**Compounds identified in river water dissolved organic matter by LC-MS/MS after solid phase extraction**

Dissolved organic matter was concentrated from river water on three kinds of solid phase extraction sorbent (C18, HLB and PPL) and analysed by non-targeted liquid chromatography–tandem mass spectrometry. The aim was to compare how well each sorbent recovers the mixture of natural and human-made molecules dissolved in the water. Compounds were named by matching their fragment spectra against reference libraries.

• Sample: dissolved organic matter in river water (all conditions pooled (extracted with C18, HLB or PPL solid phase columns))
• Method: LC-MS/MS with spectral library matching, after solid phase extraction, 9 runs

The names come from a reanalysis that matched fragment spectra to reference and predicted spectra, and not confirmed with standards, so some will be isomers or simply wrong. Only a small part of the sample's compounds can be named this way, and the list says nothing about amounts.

molecule,runs found in
4'-O-Demethyl pantoprazole sulfide,9/9
4-Acetamidoantipyrine,9/9
4-Aminoantipyrine,9/9
4-Formylaminoantipyrine,9/9
Amisulpride,9/9
Benzoylecgonine,9/9
Bisoprolol,9/9
Denatonium,9/9
Flecainide,9/9
Ranolazine,9/9
Torasemide,9/9
"10,11-Dihydro-10,11-dihydroxycarbamazepine",8/9
"3,5-Di-tert-butyl-4-hydroxybenzoic acid",8/9
Bezafibrate,8/9
Celiprolol,8/9
Clopidogrel carboxylic acid,8/9
Dihydroactinidiolide,8/9
Lacosamide,8/9
Loliolide,8/9
Methocarbamol,8/9
O-Desarylranolazine,8/9
Omeprazole sulfide 5-carboxylic acid,8/9
Sulpiride,8/9
Deethylatrazine,7/9
Losartan carboxylic acid,7/9
Noramidopyrine,7/9
Sacubitrilat,7/9
Terbutryn sulfoxide,7/9
2-[4-(Diethylamino)-2-hydroxybenzoyl]benzoic acid,6/9
Piperine,6/9
Sulfapyridine,6/9
Torasemide carboxylic acid,6/9
Trospium,6/9
Acetyl-sulfamethoxazole,5/9
Atrazine,5/9
Lumichrome,5/9
Propiconazole,5/9
Triisopropanolamine,5/9
Hydroxyatrazine,4/9
Citalopram,3/9
Clopidogrel,3/9
Gabapentin,3/9
Guaifenesin,3/9
Pantoprazole,3/9
Climbazole,2/9
MDMA,2/9
N-Desmethylcitalopram,2/9
Riboflavin,2/9

Most of the named compounds are pharmaceuticals and their human metabolites, such as the metamizole breakdown products 4-aminoantipyrine, 4-acetamidoantipyrine and 4-formylaminoantipyrine, the carbamazepine diol and the beta-blockers bisoprolol and celiprolol. Together with the herbicide atrazine and its transformation products deethylatrazine and hydroxyatrazine, this points to treated wastewater and agricultural runoff entering the river. Natural degradation products such as loliolide, dihydroactinidiolide and lumichrome also appear; because names come from library matches and recovery differs between sorbents, a compound that was not detected may still be present.